**Homo sapiens TPM2, Tropomyosin beta chain (entries 1 to 228 of 914)**

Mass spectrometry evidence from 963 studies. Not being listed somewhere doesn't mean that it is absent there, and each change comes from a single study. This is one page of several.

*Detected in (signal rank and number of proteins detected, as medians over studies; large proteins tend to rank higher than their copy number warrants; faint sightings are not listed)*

  appendix: no. 7 of 2000 (1 study)
  gastric tumor stroma: no. 8 of 1500 (1 study)
  skeletal muscle fibers: no. 10 of 2200 (7 studies, 5 to 21)
  soleus muscle: no. 16 of 4700 (2 studies, 8 to 24)
  HFFF2 cells: no. 21 of 6700 (1 study)
  menstrual blood-derived mesenchymal stem cells: no. 10 of 1300 (1 study)
  adipose-derived stem cells: no. 16 of 3100 (1 study)
  type 1 skeletal muscle fibers: no. 14 of 1900 (1 study)
  bone marrow mesenchymal progenitor cells: no. 19 of 3500 (1 study)
  skeletal muscle: no. 17 of 2100 (17 studies, middle half 13 to 30)
  type 2 skeletal muscle fibers: no. 17 of 1900 (1 study)
  seminal vesicle: no. 18 of 1800 (1 study)
  anus: no. 23 of 2600 (1 study)
  lentoid bodies: no. 47 of 8700 (1 study)
  endometrial stromal cells: no. 18 of 1300 (1 study)
  temporal artery: no. 33 of 4200 (1 study)
  muscle-tendon tissue: no. 28 of 3000 (1 study)
  colon: no. 32 of 3600 (6 studies, 7 to 2900)
  osteoblasts: no. 46 of 7100 (1 study)
  cancer cell lines: no. 55 of 7300 (1 study)
  embryoid bodies: no. 55 of 7200 (1 study)
  occipital artery: no. 43 of 4200 (1 study)
  trigeminal ganglion: no. 34 of 2300 (1 study)
  bone marrow stromal stem cells: no. 45 of 3700 (1 study)
  metastatic pancreatic ductal adenocarcinoma tumor: no. 62 of 7000 (1 study)
  valve interstitial cells: no. 65 of 7600 (1 study)
  tumor: no. 60 of 6200 (1 study)
  coronary artery smooth muscle cells: no. 46 of 3600 (2 studies, 33 to 59)
  OV81.2 cells: no. 73 of 7200 (1 study)
  thoracic aorta: no. 79 of 6800 (1 study)
  adrenal gland: no. 80 of 6300 (3 studies, 13 to 1300)
  prostate: no. 51 of 2500 (5 studies, 12 to 910)
  SEM cells: no. 93 of 8100 (1 study)
  bone marrow mesenchymal stromal cells: no. 74 of 4800 (2 studies, 29 to 120)
  dermis: no. 46 of 1800 (2 studies, 23 to 70)
  coronary artery: no. 34 of 880 (1 study)
  SW1990 cells: no. 96 of 7000 (1 study)
  colorectal tumor: no. 92 of 6100 (3 studies, 40 to 220)
  myocardium: no. 63 of 2800 (1 study)
  endometrium: no. 76 of 4000 (1 study)
  transplanted colon organoids: no. 85 of 4700 (1 study)
  head and neck squamous cell carcinoma tumor: no. 120 of 9200 (1 study)
  pancreatic tumor stroma: no. 57 of 1900 (1 study)
  infrarenal aorta: no. 63 of 2300 (1 study)
  cholangiocytes: no. 110 of 7500 (1 study)
  thyroid: no. 60 of 2100 (2 studies, 15 to 110)
  gastric tumor tissue immune cells: no. 54 of 1600 (1 study)
  midbrain organoids: no. 110 of 6300 (1 study)
  hepatic stellate cells: no. 110 of 6400 (1 study)
  OMM2.5 cells: no. 82 of 3400 (1 study)
  left atrium: no. 100 of 5300 (1 study)
  GSC456 glioblastoma stem cells: no. 120 of 7000 (1 study)
  gastric tumor tissue: no. 58 of 1500 (1 study)
  brain microvascular endothelial cells: no. 110 of 4900 (5 studies, 64 to 1500)
  pluripotent stem cells: no. 120 of 5600 (1 study)
  carotid artery: no. 57 of 1300 (2 studies, 41 to 73)
  cytotrophoblast progenitor cells: no. 87 of 2900 (1 study)
  HD-MB03 cells: no. 110 of 4300 (2 studies, 71 to 150)
  PEO1 cells: no. 130 of 6300 (1 study)
  right atrium: no. 120 of 5200 (2 studies, 110 to 130)
  melanoma tumor: no. 88 of 2700 (1 study)
  foreskin fibroblasts: no. 94 of 3000 (3 studies, 33 to 590)
  HFF-1 cells (Homo sapiens with Human betaherpesvirus 5): no. 120 of 5100 (1 study)
  A549 cells (Homo sapiens with Human adenovirus C serotype 5): no. 140 of 5600 (1 study)
  trophectoderm stem cells: no. 99 of 3000 (1 study)
  olfactory mucosa: no. 110 of 3300 (1 study)
  pancreatic tumor: no. 130 of 5100 (4 studies, 60 to 2000)
  circulating osteoprogenitor cells: no. 100 of 2900 (1 study)
  umbilical vein endothelial cells: no. 120 of 3900 (4 studies, 15 to 2800)
  mitral valve: no. 84 of 1900 (2 studies, 44 to 120)
  dermal fibroblasts: no. 150 of 5300 (8 studies, middle half 26 to 560)
  uterosacral ligament: no. 62 of 870 (1 study)
  pancreatic neuroendocrine neoplasm: no. 180 of 7000 (1 study)
  colon mucosa: no. 130 of 3300 (3 studies, 27 to 190)
  SK-N-SH cells (Homo sapiens with Severe acute respiratory syndrome coronavirus 2): no. 150 of 4600 (1 study)
  left ventricle: no. 160 of 5000 (3 studies, 93 to 170)
  Mast97 cells: no. 220 of 8700 (1 study)
  myoblasts (Homo sapiens with Zika virus): no. 130 of 3300 (1 study)
  bile duct: no. 70 of 880 (1 study)
  myoblasts: no. 140 of 3400 (1 study)
  synovial fibroblasts: no. 150 of 4100 (2 studies, 150 to 160)
  visceral adipose tissue: no. 110 of 2000 (2 studies, 69 to 150)
  interventricular septum: no. 180 of 5400 (1 study)
  skeletal muscle myotubes: no. 140 of 3400 (2 studies, 66 to 220)
  CHME3 cells: no. 150 of 3800 (1 study)
  ovary: no. 150 of 3600 (2 studies, 92 to 210)
  sural nerve: no. 77 of 920 (1 study)
  ERα-CALUX cells: no. 180 of 4700 (1 study)
  MAST109 cells: no. 250 of 8700 (1 study)
  subcutaneous adipose tissue: no. 170 of 3900 (3 studies, 160 to 1100)
  heart left ventricle: no. 170 of 4000 (4 studies, 130 to 300)
  placental villi: no. 150 of 3200 (1 study)
  KCNR cells: no. 260 of 8700 (1 study)
  skeletal muscle interstitial fluid: no. 54 of 380 (1 study)
  NCI-H1650 cells: no. 170 of 3300 (1 study)
  placental villi (Homo sapiens with Zika virus): no. 160 of 3200 (1 study)
  HFF-1 cells: no. 190 of 4000 (3 studies, 24 to 850)
  ReN-derived astrocytes: no. 150 of 2300 (1 study)
  HPNE cells: no. 160 of 2600 (2 studies, 42 to 280)
  AGS cells: no. 230 of 5300 (3 studies, 150 to 5100)
  heart: no. 190 of 3500 (4 studies, 8 to 600)
  palmar fascia: no. 41 of 160 (1 study)
  umbilical artery: no. 75 of 500 (1 study)
  nasal mucosa: no. 210 of 4000 (1 study)
  lung fibroblasts on scaffold: no. 67 of 390 (1 study)
  mature scar: no. 130 of 1400 (1 study)
  dorsolateral prefrontal cortex: no. 190 of 2800 (1 study)
  osteosarcoma cells: no. 300 of 7100 (1 study)
  fibroblastic foci: no. 160 of 2000 (2 studies, 71 to 250)
  NCI-H292 cells: no. 280 of 6000 (1 study)
  temporal lobe: no. 220 of 3800 (1 study)
  U251 cells: no. 270 of 5400 (3 studies, 170 to 1400)
  keratinocytes: no. 240 of 4000 (5 studies, 91 to 2100)
  PANC-1 and stellate cell co-culture: no. 180 of 2200 (1 study)
  bone marrow mesenchymal stem cells: no. 240 of 4000 (3 studies, 140 to 440)
  occipital cortex: no. 230 of 3800 (1 study)
  C-28/I2 cells: no. 240 of 3800 (1 study)
  iris: no. 200 of 2800 (1 study)
  abdominal aorta: no. 97 of 600 (1 study)
  IMR-90 cells: no. 350 of 7500 (1 study)
  intestine: no. 190 of 2200 (1 study)
  parietal cortex: no. 250 of 3700 (1 study)
  oral squamous cell carcinoma: no. 290 of 4600 (1 study)
  left ventricle myocardium: no. 220 of 2700 (3 studies, 13 to 560)
  MRC-5 cells: no. 150 of 1300 (1 study)
  duodenum: no. 160 of 1300 (2 studies, 82 to 230)
  A549-hACE2 cells (Homo sapiens with Severe acute respiratory syndrome coronavirus 2): no. 350 of 6700 (1 study)
  mesenchymal stem cells: no. 360 of 6800 (3 studies, 36 to 1800)
  HBEC3-KT cells: no. 300 of 4600 (1 study)
  ovarian tumor: no. 370 of 7300 (3 studies, 370 to 860)
  outer annulus fibrosus: no. 170 of 1500 (1 study)
  pancreatic tumor epithelium: no. 250 of 3200 (1 study)
  carotid atherosclerotic plaque: no. 240 of 3000 (2 studies, 29 to 460)
  PNT1A cells: no. 320 of 5300 (1 study)
  colon goblet cells: no. 360 of 6800 (1 study)
  intracranial artery: no. 91 of 420 (1 study)
  OVCAR-8 cells: no. 350 of 6000 (3 studies, 260 to 550)
  HFF-1 cells (Homo sapiens with Monkeypox virus): no. 250 of 3000 (1 study)
  left atrial appendage: no. 210 of 2200 (1 study)
  aortic valve: no. 290 of 3800 (1 study)
  bone marrow stromal cells: no. 250 of 2800 (2 studies, 48 to 450)
  medulla oblongata: no. 250 of 2900 (1 study)
  BT40 cells: no. 320 of 4600 (1 study)
  DAOY cells: no. 400 of 7000 (1 study)
  iPSC-derived macrophages: no. 350 of 5300 (3 studies, 180 to 1200)
  ascending colon: no. 230 of 2300 (1 study)
  MD55A3 cells: no. 430 of 7700 (1 study)
  Hs 578T cells: no. 370 of 5600 (2 studies, 30 to 710)
  urinary bladder: no. 270 of 3100 (2 studies, 35 to 510)
  U2OS cells: no. 360 of 5000 (17 studies, middle half 280 to 1000)
  lymph node perfusate: no. 200 of 1500 (1 study)
  pancreatic stroma: no. 230 of 2000 (1 study)
  coronary artery endothelial cells: no. 270 of 2600 (2 studies, 6 to 530)
  bladder cancer cell lines: no. 370 of 4900 (1 study)
  A549-hACE2 cells: no. 430 of 6700 (1 study)
  AC16 cells (Homo sapiens with Severe acute respiratory syndrome coronavirus 2): no. 350 of 4400 (1 study)
  platelets: no. 320 of 3500 (4 studies, 27 to 2100)
  colon organoids: no. 480 of 7500 (1 study)
  AC16 cells: no. 450 of 6500 (2 studies, 180 to 730)
  myotubes: no. 350 of 3700 (2 studies, 6 to 700)
  astrocytes: no. 370 of 4000 (3 studies, 41 to 1700)
  HCT-15 cells: no. 460 of 5900 (2 studies, 180 to 740)
  OV231 cells: no. 520 of 7200 (1 study)
  stem cell-derived islets: no. 420 of 4700 (1 study)
  differentiated SH-SY5Y cells: no. 220 of 1300 (1 study)
  podocytes: no. 300 of 2400 (1 study)
  RPE1 cells: no. 380 of 3800 (4 studies, 90 to 460)
  BJ-5ta cells: no. 490 of 6400 (1 study)
  BT-549 cells: no. 470 of 5900 (4 studies, 90 to 1700)
  proximal colon: no. 250 of 1600 (1 study)
  dermal lymphatic endothelial cells: no. 430 of 4600 (1 study)
  cerebellum: no. 370 of 3400 (2 studies, 220 to 510)
  cardiac fibroblasts: no. 360 of 3200 (2 studies, 200 to 520)
  skin-derived mast cells: no. 410 of 4100 (1 study)
  GAMG cells: no. 550 of 7000 (2 studies, 220 to 870)
  arterial media: no. 170 of 670 (1 study)
  A549 cells (Homo sapiens with Severe acute respiratory syndrome coronavirus 2): no. 420 of 4100 (4 studies, 160 to 850)
  HFFF-TERT fibroblasts (Homo sapiens with human cytomegalovirus): no. 500 of 5800 (1 study)
  skin: no. 390 of 3400 (11 studies, middle half 190 to 770)
  SKOV3-IP1 cells: no. 540 of 6300 (1 study)
  RCC4 cells: no. 540 of 6300 (1 study)
  H1792 cells: no. 370 of 2900 (1 study)
  JSQ-3 cells: no. 390 of 3300 (1 study)
  lung: no. 380 of 3100 (9 studies, middle half 36 to 510)
  hESC-derived organoids: no. 590 of 7200 (1 study)
  HUVEC-CS cells: no. 540 of 5900 (1 study)
  hTERT RPE-1 cells: no. 550 of 6100 (2 studies, 380 to 720)
  iPSC-derived cardiomyocytes: no. 480 of 4600 (8 studies, middle half 260 to 2500)
  pancreatic cancer cell lines: no. 420 of 3500 (1 study)
  colorectal adenoma: no. 510 of 5200 (2 studies, 370 to 640)
  testis: no. 320 of 2000 (1 study)
  KURAMOCHI cells: no. 510 of 5100 (1 study)
  pancreatic cancer cells: no. 600 of 7000 (2 studies, 570 to 630)
  terminal ileum: no. 280 of 1500 (1 study)
  HFFF-TERT fibroblasts (Homo sapiens with Vaccinia virus): no. 610 of 6900 (2 studies, 280 to 930)
  LPS141 cells: no. 600 of 6600 (1 study)
  SK-MEL-239 cells: no. 500 of 4700 (1 study)
  SiHa cells: no. 280 of 1400 (1 study)
  distal colon: no. 290 of 1600 (1 study)
  meibomian gland carcinoma cells: no. 460 of 3800 (1 study)
  Ewing sarcoma cells: no. 640 of 7300 (1 study)
  iPSC-derived skeletal muscle cells: no. 260 of 1200 (1 study)
  HFFF-TERT fibroblasts: no. 630 of 6900 (2 studies, 270 to 980)
  Capan-2 cells: no. 370 of 2400 (3 studies, 360 to 1000)
  iPSC-derived cardiac cells: no. 640 of 6800 (1 study)
  feces (microbial community with Homo sapiens): no. 100 of 180 (1 study)
  MDA-MB-436 cells: no. 320 of 1600 (1 study)
  giant cell tumor of bone cells: no. 660 of 7000 (1 study)
  A549 cells: no. 620 of 6200 (28 studies, middle half 300 to 1200)
  cardiac organoids: no. 580 of 5200 (2 studies, 60 to 1100)
  SNU-475 cells: no. 260 of 1000 (1 study)
  RMG-1 cells: no. 420 of 2500 (1 study)
  fibroblasts (Homo sapiens with Murine respirovirus): no. 710 of 7300 (1 study)
  choroid plexus organoids: no. 660 of 6300 (1 study)
  brown adipocytes: no. 460 of 3100 (1 study)
  MIA PaCa-2 cells: no. 590 of 5000 (12 studies, middle half 290 to 840)
  H1299 cells: no. 730 of 7500 (2 studies, 100 to 1400)
  stem cell-derived cerebral organoids: no. 630 of 5600 (1 study)
  placenta: no. 380 of 2000 (2 studies, 30 to 730)
  BE(2)-C cells: no. 630 of 5400 (2 studies, 110 to 1100)
  OVCAR-3 cells: no. 590 of 4700 (2 studies, 230 to 950)
  lung tumor: no. 620 of 5100 (4 studies, 55 to 960)
  exocrine pancreas: no. 710 of 6700 (1 study)
  inner annulus fibrosus: no. 270 of 970 (1 study)
  glomeruli: no. 540 of 3800 (2 studies, 310 to 780)
  dental pulp stem cells: no. 580 of 4400 (1 study)
  mammary xenograft tumor (Homo sapiens with Mus musculus): no. 800 of 8100 (1 study)
  1BR3-hTERT cells: no. 770 of 7400 (1 study)